Uncharacterized protein (C4B63_149g23) in Trypanosoma cruzi [A0A2V2URA2]

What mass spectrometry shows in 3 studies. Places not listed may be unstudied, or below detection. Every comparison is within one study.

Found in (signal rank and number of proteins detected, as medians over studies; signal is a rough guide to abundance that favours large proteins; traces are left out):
• cultured cells (Trypanosoma cruzi with Rattus norvegicus)  #200 of 3100 (1 study)
• cultured cells  #220 of 3200 (1 study)
• trypomastigotes  #340 of 2300 (1 study)

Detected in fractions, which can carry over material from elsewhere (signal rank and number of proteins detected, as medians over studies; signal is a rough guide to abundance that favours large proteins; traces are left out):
• cultured cells, soluble fraction  #35 of 2000 (1 study)